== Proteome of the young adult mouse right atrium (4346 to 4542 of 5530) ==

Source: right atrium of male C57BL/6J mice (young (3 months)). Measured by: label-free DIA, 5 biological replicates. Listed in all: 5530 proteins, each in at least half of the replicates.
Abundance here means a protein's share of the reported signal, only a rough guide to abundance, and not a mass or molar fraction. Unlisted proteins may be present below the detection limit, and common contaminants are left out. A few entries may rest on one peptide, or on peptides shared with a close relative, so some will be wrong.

gene	protein_name	abundance (ppm)
Noa1	Nitric oxide-associated protein 1	4
Ptp4a3	Protein tyrosine phosphatase type IVA 3	4
Mvb12a	Multivesicular body subunit 12A	4
Hat1	Histone acetyltransferase type B catalytic subunit	4
Pml	Protein PML	4
Sirpa	Tyrosine-protein phosphatase non-receptor type substrate 1	4
Fkbp10	Peptidyl-prolyl cis-trans isomerase FKBP10	4
Mast4	Microtubule-associated serine/threonine-protein kinase 4	4
Mttp	Microsomal triglyceride transfer protein large subunit	4
Msl1	Male-specific lethal 1 homolog	4
Smtnl2	Smoothelin-like protein 2	4
Arhgap10	Rho GTPase-activating protein 10	4
Rnf213	E3 ubiquitin-protein ligase RNF213	4
Mical2	[F-actin]-monooxygenase MICAL2	4
Nt5c3b	7-methylguanosine phosphate-specific 5'-nucleotidase	4
Thap11	THAP domain-containing protein 11	4
Atp9a	Probable phospholipid-transporting ATPase IIA	4
Apaf1	Apoptotic protease-activating factor 1	4
Akt1s1	Proline-rich AKT1 substrate 1	4
Eml4	Echinoderm microtubule-associated protein-like 4	4
Scamp1	Secretory carrier-associated membrane protein 1	4
Tia1	Cytotoxic granule associated RNA binding protein TIA1	4
Pex26	Peroxisome assembly protein 26	4
mt-Nd2	NADH-ubiquinone oxidoreductase chain 2	4
Fchsd2	F-BAR and double SH3 domains protein 2	4
Sgpp1	Sphingosine-1-phosphate phosphatase 1	4
Pold1	DNA polymerase delta catalytic subunit	3.9
Ptk7	Inactive tyrosine-protein kinase 7	3.9
Rad23b	UV excision repair protein RAD23 homolog B	3.9
Arfrp1	ADP-ribosylation factor-related protein 1	3.9
Sphk2	Sphingosine kinase 2	3.9
Iqgap2	Ras GTPase-activating-like protein IQGAP2	3.9
Trim21	E3 ubiquitin-protein ligase TRIM21	3.9
Dnmt1	DNA (cytosine-5)-methyltransferase 1	3.9
Atrx	Transcriptional regulator ATRX	3.9
Zfyve21	Zinc finger FYVE domain-containing protein 21	3.9
Srpk2	SRSF protein kinase 2	3.9
Ppp1r9b	Neurabin-2	3.9
Shroom3	Protein Shroom3	3.9
Ca8	Carbonic anhydrase-related protein	3.9
Tmed3	Transmembrane emp24 domain-containing protein 3	3.9
Decr2	Peroxisomal 2,4-dienoyl-CoA reductase [(3E)-enoyl-CoA-producing]	3.9
Was	Actin nucleation-promoting factor WAS	3.9
Sil1	Nucleotide exchange factor SIL1	3.9
Ddah1	N(G),N(G)-dimethylarginine dimethylaminohydrolase 1	3.9
Bltp2	Bridge-like lipid transfer protein family member 2	3.9
Rxrg	Retinoic acid receptor RXR-gamma	3.9
Grn	Progranulin	3.9
Inpp5d	Phosphatidylinositol 3,4,5-trisphosphate 5-phosphatase 1	3.9
Gnl3	Guanine nucleotide-binding protein-like 3	3.9
Trmt1	tRNA (guanine(26)-N(2))-dimethyltransferase	3.9
Apbb1ip	Amyloid beta A4 precursor protein-binding family B member 1-interacting protein	3.9
Hycc1	Hyccin	3.9
Fnta	Protein farnesyltransferase/geranylgeranyltransferase type-1 subunit alpha	3.9
Fhip1b	FHF complex subunit HOOK-interacting protein 1B	3.9
Ythdc2	3'-5' RNA helicase YTHDC2	3.9
Afg2a	ATPase family gene 2 protein homolog A	3.9
Crppa	D-ribitol-5-phosphate cytidylyltransferase	3.9
Nucb1	Nucleobindin-1	3.9
Micu3	Calcium uptake protein 3, mitochondrial	3.9
Abca6	ATP-binding cassette sub-family A member 6	3.9
Q80X32	UPF0461 protein C5orf24 homolog	3.9
Xab2	Pre-mRNA-splicing factor SYF1	3.9
P01638	Ig kappa chain V-V region L6	3.9
C1ra	Complement C1r-A subcomponent	3.9
Cfdp1	Craniofacial development protein 1	3.9
P2rx4	P2X purinoceptor 4	3.9
Tead1	Transcriptional enhancer factor TEF-1	3.9
Dab2ip	Disabled homolog 2-interacting protein	3.9
P03976	Ig kappa chain V-II region 17S29.1	3.9
Pip5k1c	Phosphatidylinositol 4-phosphate 5-kinase type-1 gamma	3.8
Ntan1	Protein N-terminal asparagine amidohydrolase	3.8
Mtmr6	Phosphatidylinositol-3,5-bisphosphate 3-phosphatase MTMR6	3.8
Acsm3	Acyl-coenzyme A synthetase ACSM3, mitochondrial	3.8
Gp1ba	Platelet glycoprotein Ib alpha chain	3.8
Alpk2	Alpha-protein kinase 2	3.8
Nosip	Nitric oxide synthase-interacting protein	3.8
Zmynd11	Zinc finger MYND domain-containing protein 11	3.8
Champ1	Chromosome alignment-maintaining phosphoprotein 1	3.8
Pisd	Phosphatidylserine decarboxylase proenzyme, mitochondrial	3.8
Brd4	Bromodomain-containing protein 4	3.8
Zzef1	Zinc finger ZZ-type and EF-hand domain-containing protein 1	3.8
Snx14	Sorting nexin-14	3.8
Rusc1	AP-4 complex accessory subunit RUSC1	3.8
Trim12a	Tripartite motif-containing protein 12A	3.8
Mbd3	Methyl-CpG-binding domain protein 3	3.8
Nf2	Merlin	3.8
Erg28	Ergosterol biosynthetic protein 28 homolog	3.8
Tspan4	Tetraspanin-4	3.8
Arhgap27	Rho GTPase-activating protein 27	3.8
Trio	Triple functional domain protein	3.8
Rcc1l	RCC1-like G exchanging factor-like protein	3.8
Ptrhd1	Putative peptidyl-tRNA hydrolase PTRHD1	3.8
Aida	Axin interactor, dorsalization-associated protein	3.8
Ctdsp1	Carboxy-terminal domain RNA polymerase II polypeptide A small phosphatase 1	3.8
Isoc2b	Isochorismatase domain-containing protein 2B	3.8
Trmt11	tRNA (guanine(10)-N(2))-methyltransferase TRMT11	3.8
Prp4k	Serine/threonine-protein kinase PRP4 homolog	3.8
Cask	Peripheral plasma membrane protein CASK	3.8
Slc9a1	Sodium/hydrogen exchanger 1	3.8
Slc12a9	Solute carrier family 12 member 9	3.8
Ndc1	Nucleoporin NDC1	3.8
Timm17a	Mitochondrial import inner membrane translocase subunit Tim17-A	3.8
Erbin	Erbin	3.8
Nherf1	Na(+)/H(+) exchange regulatory cofactor NHE-RF1	3.8
Mthfd1l	Monofunctional C1-tetrahydrofolate synthase, mitochondrial	3.8
Nob1	RNA-binding protein NOB1	3.8
Daglb	Diacylglycerol lipase-beta	3.8
Pdcl3	Phosducin-like protein 3	3.8
Adgrf5	Adhesion G protein-coupled receptor F5	3.8
Apba3	Amyloid-beta A4 precursor protein-binding family A member 3	3.8
P33monox	Putative monooxygenase p33MONOX	3.8
Rxra	Retinoic acid receptor RXR-alpha	3.7
Ptges3l	Putative protein PTGES3L	3.7
Apba1	Amyloid-beta A4 precursor protein-binding family A member 1	3.7
Mpp2	MAGUK p55 subfamily member 2	3.7
Grk6	G protein-coupled receptor kinase 6	3.7
Gba2	Non-lysosomal glucosylceramidase	3.7
Retreg1	Reticulophagy regulator 1	3.7
Cdk2	Cyclin-dependent kinase 2	3.7
Rnf214	RING finger protein 214	3.7
Cobl	Protein cordon-bleu	3.7
Fbxo21	F-box only protein 21	3.7
H2ac4/H2ac6/H2ac7/…	Histone H2A type 1-B	3.7
Romo1	Reactive oxygen species modulator 1	3.7
Rad50	DNA repair protein RAD50	3.7
Mrpl9	Large ribosomal subunit protein bL9m	3.7
Chdh	Choline dehydrogenase, mitochondrial	3.7
Lig3	DNA ligase 3	3.7
Bola3	BolA-like protein 3	3.7
Rbbp5	Retinoblastoma-binding protein 5	3.7
Plin5	Perilipin-5	3.7
Tmbim6	Bax inhibitor 1	3.7
Ocrl	Inositol polyphosphate 5-phosphatase OCRL	3.7
Cdk17	Cyclin-dependent kinase 17	3.7
Nelfcd	Negative elongation factor D	3.7
Crocc	Rootletin	3.7
Exoc6b	Exocyst complex component 6B	3.7
Tns3	Tensin-3	3.7
Capza1	F-actin-capping protein subunit alpha-1	3.7
Ssc5d	Soluble scavenger receptor cysteine-rich domain-containing protein SSC5D	3.7
Arid2	AT-rich interactive domain-containing protein 2	3.7
C9orf72	Guanine nucleotide exchange factor C9orf72 homolog	3.7
Tssc4	U5 small nuclear ribonucleoprotein TSSC4	3.7
Nck2	Cytoplasmic protein NCK2	3.7
Tep1	Telomerase protein component 1	3.7
Myct1	Myc target protein 1	3.7
Glt8d1	Glycosyltransferase 8 domain-containing protein 1	3.7
Mfsd3	Major facilitator superfamily domain-containing protein 3	3.6
Hltf	Helicase-like transcription factor	3.6
Spon2	Spondin-2	3.6
Scly	Selenocysteine lyase	3.6
Jmjd6	Bifunctional arginine demethylase and lysyl-hydroxylase JMJD6	3.6
Crispld2	Cysteine-rich secretory protein LCCL domain-containing 2	3.6
Mib1	E3 ubiquitin-protein ligase MIB1	3.6
Tbxas1	Thromboxane-A synthase	3.6
Mettl16	RNA N(6)-adenosine-methyltransferase METTL16	3.6
Fundc1	FUN14 domain-containing protein 1	3.6
Timm10b	Mitochondrial import inner membrane translocase subunit Tim10 B	3.6
Dnajb1	DnaJ homolog subfamily B member 1	3.6
Srbd1	S1 RNA-binding domain-containing protein 1	3.6
Rab3il1	Guanine nucleotide exchange factor for Rab-3A	3.6
Cog3	Conserved oligomeric Golgi complex subunit 3	3.6
Sv2a	Synaptic vesicle glycoprotein 2A	3.6
Angpt1	Angiopoietin-1	3.6
Gtpbp6	Putative GTP-binding protein 6	3.6
Txlng	Gamma-taxilin	3.6
Lamtor1	Ragulator complex protein LAMTOR1	3.6
Itgb2	Integrin beta-2	3.6
Arhgap45	Rho GTPase-activating protein 45	3.6
Bcr	Breakpoint cluster region protein	3.6
Chid1	Chitinase domain-containing protein 1	3.6
Khdrbs3	KH domain-containing, RNA-binding, signal transduction-associated protein 3	3.6
Slit3	Slit homolog 3 protein	3.6
Pdgfrb	Platelet-derived growth factor receptor beta	3.6
Nap1l1	Nucleosome assembly protein 1-like 1	3.6
Nsmce1	Non-structural maintenance of chromosomes element 1 homolog	3.6
Rgs12	Regulator of G-protein signaling 12	3.6
Fcer1g	High affinity immunoglobulin epsilon receptor subunit gamma	3.6
Ap4m1	AP-4 complex subunit mu-1	3.6
Chchd4	Mitochondrial intermembrane space import and assembly protein 40	3.6
Selenom	Selenoprotein M	3.6
Nudt18	8-oxo-dGDP phosphatase NUDT18	3.6
Mpp7	MAGUK p55 subfamily member 7	3.6
Trir	Telomerase RNA component interacting RNase	3.6
Mrs2	Magnesium transporter MRS2 homolog, mitochondrial	3.6
Dctn2	Dynactin subunit 2	3.6
Mcu	Calcium uniporter protein, mitochondrial	3.5
Arhgap6	Rho GTPase-activating protein 6	3.5
Tbk1	Serine/threonine-protein kinase TBK1	3.5
Tyk2	Non-receptor tyrosine-protein kinase TYK2	3.5
Col28a1	Collagen alpha-1(XXVIII) chain	3.5
Dennd5b	DENN domain-containing protein 5B	3.5
Mrps25	Small ribosomal subunit protein mS25	3.5
Aldh1a2	Retinal dehydrogenase 2	3.5
Trafd1	TRAF-type zinc finger domain-containing protein 1	3.5
Ints5	Integrator complex subunit 5	3.5